**Fumarase D (fumD) in Escherichia coli [P0ACX5]**

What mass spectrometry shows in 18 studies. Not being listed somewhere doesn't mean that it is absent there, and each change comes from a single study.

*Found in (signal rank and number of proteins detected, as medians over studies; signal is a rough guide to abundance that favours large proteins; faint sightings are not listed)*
- cultured cells; #1200 of 2200 (11 studies, middle half 1000 to 1500)
- cultured cells (Escherichia coli with Escherichia phage hildybeyeler); #1400 of 2400 (1 study)
- biofilm; #1400 of 2400 (1 study)
- cultured cells (Escherichia coli with Escherichia virus T7); #1800 of 2700 (1 study)

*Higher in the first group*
- Escherichia coli K-12 MG1655 cells grown in MOPS glucose minimal medium | aerobic vs anaerobic growth, wild type | 1.8x (n=3)
- Escherichia coli cells grown in M9 minimal medium | strain LY177 vs strain BW25113, both in glucose | 1.7x (n=3)

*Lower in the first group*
- Escherichia coli K-12 MG1655 cells grown in MOPS glucose minimal medium | fur deletion vs wild type, aerobic growth | 1.8x (n=3)
- Escherichia coli K-12 MG1655 cells grown in Gutnick minimal medium and nitrogen-starved for 24 h | hfq deletion vs wild type | 1.5x (n=3)
- Escherichia coli ATCC 25922 grown to early stationary phase in Mueller-Hinton broth | nitroxoline-resistant mutant M1 vs wild type | 2.4x (n=4)
- Escherichia coli ATCC 25922 grown to early stationary phase in Mueller-Hinton broth | nitroxoline-resistant mutant M7 vs wild type | 3.5x (n=4)
- Escherichia coli BW25113 cells grown in Mueller Hinton broth, exponential phase | tolC ybjP double deletion vs wild type, exponential phase | quantified only in WT exponential (n=3)
- Escherichia coli BW25113 cells grown in Mueller Hinton broth, stationary phase | tolC ybjP double deletion vs wild type, stationary phase | quantified only in WT stationary (n=3)

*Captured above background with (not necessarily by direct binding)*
- pull-downs from Escherichia coli MG1655 lysate with immobilized DXPS-ABP 1 adducts | DXPS-ABP 1 adduct pull-down vs biotin control | 2.1x (n=3, technical repeats)